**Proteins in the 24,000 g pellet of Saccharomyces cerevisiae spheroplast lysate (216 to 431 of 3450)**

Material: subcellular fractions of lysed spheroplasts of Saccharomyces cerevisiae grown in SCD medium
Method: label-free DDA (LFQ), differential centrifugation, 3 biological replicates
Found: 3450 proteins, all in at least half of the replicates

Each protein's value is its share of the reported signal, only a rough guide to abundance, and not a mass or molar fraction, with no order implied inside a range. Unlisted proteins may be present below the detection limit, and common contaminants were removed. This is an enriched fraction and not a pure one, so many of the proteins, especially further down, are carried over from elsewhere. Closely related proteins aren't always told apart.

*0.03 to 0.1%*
AAT2, Aspartate aminotransferase, cytoplasmic [P23542]
ADE3, C-1-tetrahydrofolate synthase, cytoplasmic [P07245]
ADO1, Adenosine kinase [P47143]
AKR1, Palmitoyltransferase AKR1 [P39010]
ALD6, Magnesium-activated aldehyde dehydrogenase, cytosolic [P54115]
APE3, Aminopeptidase Y [P37302]
ARB1, ABC transporter ATP-binding protein ARB1 [P40024]
ARG1, Argininosuccinate synthase [P22768]
ARO4, Phospho-2-dehydro-3-deoxyheptonate aldolase, tyrosine-inhibited [P32449]
ARP3, Actin-related protein 3 [P47117]
BDF1, Bromodomain-containing factor 1 [P35817]
BRX1, Ribosome biogenesis protein BRX1 [Q08235]
CAM1, Elongation factor 1-gamma 1 [P29547]
CCW14, Covalently-linked cell wall protein 14 [O13547]
CDS1, Phosphatidate cytidylyltransferase [P38221]
CIC1, Proteasome-interacting protein CIC1 [P38779]
CLU1, Clustered mitochondria protein 1 [Q03690]
CMD1, Calmodulin [P06787]
CPR7, Peptidyl-prolyl cis-trans isomerase CYP7 [P47103]
CSR1, Phosphatidylinositol transfer protein CSR1 [Q06705]
DBP2, ATP-dependent RNA helicase DBP2 [P24783]
DBP3, ATP-dependent RNA helicase DBP3 [P20447]
DPM1, Dolichol-phosphate mannosyltransferase [P14020]
DRS2, Phospholipid-transporting ATPase DRS2 [P39524]
EBP2, rRNA-processing protein EBP2 [P36049]
ECM33, Cell wall protein ECM33 [P38248]
EHT1, Medium-chain fatty acid ethyl ester synthase/esterase 2 [P38295]
EMP24, Endosomal protein P24B [P32803]
ENO1, Enolase 1 [P00924]
ERB1, Ribosome biogenesis protein ERB1 [Q04660]
ERG11, Lanosterol 14-alpha demethylase CYP51 [P10614]
ERP1, Protein ERP1 [Q05359]
ERP2, Protein ERP2 [P39704]
ERV14, ER-derived vesicles protein ERV14 [P53173]
ERV25, Endoplasmic reticulum vesicle protein 25 [P54837]
ERV46, ER-derived vesicles protein ERV46 [P39727]
FAA1, Long-chain-fatty-acid--CoA ligase 1 [P30624]
FAA4, Long-chain-fatty-acid--CoA ligase 4 [P47912]
FAS2, Fatty acid synthase subunit alpha [P19097]
FPR3, Peptidyl-prolyl cis-trans isomerase [P38911]
FPR4, FK506-binding protein 4 [Q06205]
FUN12, Eukaryotic translation initiation factor 5B [P39730]
FUR1, Uracil phosphoribosyltransferase [P18562]
GAP1, General amino-acid permease GAP1 [P19145]
GCD11, Eukaryotic translation initiation factor 2 subunit gamma [P32481]
GDH1, NADP-specific glutamate dehydrogenase 1 [P07262]
GNP1, High-affinity glutamine permease [P48813]
GSP1, GTP-binding nuclear protein GSP1/CNR1 [P32835]
GUA1, GMP synthase [glutamine-hydrolyzing] [P38625]
GUS1, Glutamate--tRNA ligase, cytoplasmic [P46655]
GVP36, Protein GVP36 [P40531]
HAS1, ATP-dependent RNA helicase HAS1 [Q03532]
HEF3, Elongation factor 3B [P53978]
HGH1, Protein HGH1 [P48362]
HOC1, Putative glycosyltransferase HOC1 [P47124]
HOM6, Homoserine dehydrogenase [P31116]
HXK2, Hexokinase-2 [P04807]
IMD2, Inosine-5'-monophosphate dehydrogenase 2 [P38697]
IME4, N(6)-adenosine-methyltransferase IME4 [P41833]
IPP1, Inorganic pyrophosphatase [P00817]
KEX1, Pheromone-processing carboxypeptidase KEX1 [P09620]
KEX2, Kexin [P13134]
KRE2, Glycolipid 2-alpha-mannosyltransferase [P27809]
KRE33, RNA cytidine acetyltransferase [P53914]
KRS1, Lysine--tRNA ligase, cytoplasmic [P15180]
KTR1, Alpha-1,2 mannosyltransferase KTR1 [P27810]
KTR3, Probable mannosyltransferase KTR3 [P38130]
MAP1, Methionine aminopeptidase 1 [Q01662]
MDH3, Malate dehydrogenase, peroxisomal [P32419]
MDJ1, DnaJ homolog 1, mitochondrial [P35191]
MLC1, Myosin light chain 1 [P53141]
MNN1, Alpha-1,3-mannosyltransferase MNN1 [P39106]
MNN11, Probable alpha-1,6-mannosyltransferase MNN11 [P46985]
MNN2, Alpha-1,2-mannosyltransferase MNN2 [P38069]
MNN5, Alpha-1,2-mannosyltransferase MNN5 [P46982]
MNN9, Mannan polymerase complexes subunit MNN9 [P39107]
MPT5, Suppressor protein MPT5 [P39016]
MRH1, Protein MRH1 [Q12117]
NCL1, Multisite-specific tRNA:(cytosine-C(5))-methyltransferase [P38205]
NHP6A, Non-histone chromosomal protein 6A [P11632]
NIP1, Eukaryotic translation initiation factor 3 subunit C [P32497]
NOG1, Nucleolar GTP-binding protein 1 [Q02892]
NOP12, Nucleolar protein 12 [Q08208]
NOP15, Ribosome biogenesis protein 15 [P53927]
NOP2, 25S rRNA (cytosine(2870)-C(5))-methyltransferase [P40991]
NOP7, Pescadillo homolog [P53261]
NPL3, Serine/arginine (SR)-type shuttling mRNA binding protein NPL3 [Q01560]
NTF2, Nuclear transport factor 2 [P33331]
PEP4, Saccharopepsin [P07267]
PEX25, Peroxisomal membrane protein PEX25 [Q02969]
PHO88, SRP-independent targeting protein 3 [P38264]
PIL1, Sphingolipid long chain base-responsive protein PIL1 [P53252]
PMR1, Calcium-transporting ATPase 1 [P13586]
PRP6, Pre-mRNA-splicing factor 6 [P19735]
PRT1, Eukaryotic translation initiation factor 3 subunit B [P06103]
PSA1, Mannose-1-phosphate guanyltransferase [P41940]
PSG1, PMA1 stabilization in the Golgi protein 1 [P36081]
PTM1, Membrane protein PTM1 [P32857]
PUB1, Nuclear and cytoplasmic polyadenylated RNA-binding protein PUB1 [P32588]
RBD2, Rhomboid-type serine protease 2 [Q12270]
REE1, Regulation of enolase protein 1 [P40893]
RFT1, Man(5)GlcNAc(2)-PP-dolichol translocation protein RFT1 [P38206]
RHO1, GTP-binding protein RHO1 [P06780]
RNQ1, [PIN+] prion protein RNQ1 [P25367]
RPA135, DNA-directed RNA polymerase I subunit RPA135 [P22138]
RPA43, DNA-directed RNA polymerase I subunit RPA43 [P46669]
RPA49, DNA-directed RNA polymerase I subunit RPA49 [Q01080]
RPB10, DNA-directed RNA polymerases I, II, and III subunit RPABC5 [P22139]
RPB5, DNA-directed RNA polymerases I, II, and III subunit RPABC1 [P20434]
RPC19, DNA-directed RNA polymerases I and III subunit RPAC2 [P28000]
RPF2, Ribosome biogenesis protein RPF2 [P36160]
RPG1, Eukaryotic translation initiation factor 3 subunit A [P38249]
RPL22B, Large ribosomal subunit protein eL22B [P56628]
RPL36A, Large ribosomal subunit protein eL36A [P05745]
RPL9B, Large ribosomal subunit protein uL6B [P51401]
RPN6, 26S proteasome regulatory subunit RPN6 [Q12377]
RRB1, Ribosome assembly protein RRB1 [Q04225]
RRP12, Ribosomal RNA-processing protein 12 [Q12754]
SAM1, S-adenosylmethionine synthase 1 [P10659]
SAM2, S-adenosylmethionine synthase 2 [P19358]
SEC13, Protein transport protein SEC13 [Q04491]
SEC17, Alpha-soluble NSF attachment protein [P32602]
SEC22, Protein transport protein SEC22 [P22214]
SEC4, Ras-related protein SEC4 [P07560]
SEC53, Phosphomannomutase [P07283]
SIS1, Protein SIS1 [P25294]
SMC3, Structural maintenance of chromosomes protein 3 [P47037]
SMI1, Cell wall assembly regulator SMI1 [P32566]
SNC2, Synaptobrevin homolog 2 [P33328]
SOD1, Superoxide dismutase [Cu-Zn] [P00445]
SRO9, RNA-binding protein SRO9 [P25567]
SSA1, Heat shock protein SSA1 [P10591]
SSE1, Heat shock protein homolog SSE1 [P32589]
SSP120, Protein SSP120 [P39931]
SSS1, Protein transport protein SSS1 [P35179]
SUI1, Eukaryotic translation initiation factor eIF-1 [P32911]
SUI2, Eukaryotic translation initiation factor 2 subunit alpha [P20459]
SUI3, Eukaryotic translation initiation factor 2 subunit beta [P09064]
SUP45, Eukaryotic peptide chain release factor subunit 1 [P12385]
TAL1, Transaldolase [P15019]
TIF34, Eukaryotic translation initiation factor 3 subunit I [P40217]
TIF35, Eukaryotic translation initiation factor 3 subunit G [Q04067]
TIF4631, Eukaryotic initiation factor 4F subunit p150 [P39935]
TKL1, Transketolase 1 [P23254]
TMA7, Translation machinery-associated protein 7 [Q3E764]
TRM1, tRNA (guanine(26)-N(2))-dimethyltransferase, mitochondrial [P15565]
TRX1, Thioredoxin-1 [P22217]
TSA1, Peroxiredoxin TSA1 [P34760]
TVP18, Golgi apparatus membrane protein TVP18 [Q04767]
TY1B-BL, Transposon Ty1-BL Gag-Pol polyprotein [Q12490]
TY1B-JR2, Transposon Ty1-JR2 Gag-Pol polyprotein [P47100]
URA7, CTP synthase 1 [P28274]
UTP10, U3 small nucleolar RNA-associated protein 10 [P42945]
UTP13, U3 small nucleolar RNA-associated protein 13 [Q05946]
UTP15, U3 small nucleolar RNA-associated protein 15 [Q04305]
UTP21, U3 small nucleolar RNA-associated protein 21 [Q06078]
UTP5, U3 small nucleolar RNA-associated protein 5 [Q04177]
UTP8, U3 small nucleolar RNA-associated protein 8 [P53276]
VMA2, V-type proton ATPase subunit B [P16140]
VMA3, V-type proton ATPase subunit c [P25515]
VMA6, V-type proton ATPase subunit d [P32366]
VPH1, V-type proton ATPase subunit a, vacuolar isoform [P32563]
VRG4, GDP-mannose transporter 1 [P40107]
XRN1, 5'-3' exoribonuclease 1 [P22147]
YCR043C, Uncharacterized protein YCR043C [P25361]
YHB1, Flavohemoprotein [P39676]
YIF1, Protein transport protein YIF1 [P53845]
YIP3, Prenylated Rab acceptor 1 [P53633]
YIP4, Protein YIP4 [P53093]
YKL063C, Uncharacterized protein YKL063C [P35725]
YLR419W, Putative ATP-dependent RNA helicase YLR419W [Q06698]
YPT32, GTP-binding protein YPT32/YPT11 [P51996]
YRA1, RNA annealing protein YRA1 [Q12159]
YRB1, Ran-specific GTPase-activating protein 1 [P41920]
YTM1, Ribosome biogenesis protein YTM1 [Q12024]

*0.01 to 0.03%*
AIM3, Altered inheritance of mitochondria protein 3 [P38266]
ARF1, ADP-ribosylation factor 1 [P11076]
CAF20, Cap-associated protein CAF20 [P12962]
COF1, Cofilin [Q03048]
CYS4, Cystathionine beta-synthase [P32582]
ECM16, Probable ATP-dependent RNA helicase DHR1 [Q04217]
EMG1, Ribosomal RNA small subunit methyltransferase NEP1 [Q06287]
ERG13, Hydroxymethylglutaryl-CoA synthase [P54839]
ERV29, ER-derived vesicles protein ERV29 [P53337]
EXP1, ER export of PMA1 protein 1 [Q07541]
GRX7, Monothiol glutaredoxin-7 [P38068]
HCA4, ATP-dependent RNA helicase HCA4 [P20448]
KEI1, Inositol phosphorylceramide synthase regulatory subunit KEI1 [Q06346]
KRE6, Beta-glucan synthesis-associated protein KRE6 [P32486]
MAK11, Protein MAK11 [P20484]
MPP10, U3 small nucleolar RNA-associated protein MPP10 [P47083]
NEW1, [NU+] prion formation protein 1 [Q08972]
NOP13, Nucleolar protein 13 [P53883]
NOP4, Nucleolar protein 4 [P37838]
PDR16, Phosphatidylinositol transfer protein PDR16 [P53860]
PRS3, Ribose-phosphate pyrophosphokinase 3 [P38689]
PUF6, Pumilio homology domain family member 6 [Q04373]
PWP2, Periodic tryptophan protein 2 [P25635]
RER1, Protein RER1 [P25560]
RPA12, DNA-directed RNA polymerase I subunit RPA12 [P32529]
RPC10, DNA-directed RNA polymerases I, II, and III subunit RPABC4 [P40422]
SAC1, Phosphatidylinositol-3-phosphatase SAC1 [P32368]
SCS2, Vesicle-associated membrane protein-associated protein SCS2 [P40075]
SEC31, Protein transport protein SEC31 [P38968]
SES1, Serine--tRNA ligase, cytoplasmic [P07284]
SOF1, Protein SOF1 [P33750]
SPT16, FACT complex subunit SPT16 [P32558]
SRP21, Signal recognition particle subunit SRP21 [P32342]
STV1, V-type proton ATPase subunit a, Golgi isoform [P37296]
TKL2, Transketolase 2 [P33315]
TPA1, Prolyl 3,4-dihydroxylase TPA1 [P40032]
TY1A-PR1/TY1A-A/TY1A-DR4/…, Transposon Ty1-PR1 Gag polyprotein [P0CX58]
UTP22, U3 small nucleolar RNA-associated protein 22 [P53254]
YGR054W, Eukaryotic translation initiation factor 2A [P53235]
YOP1, Protein YOP1 [Q12402]
YPT7, Ypt/Rab-type GTPase YPT7 [P32939]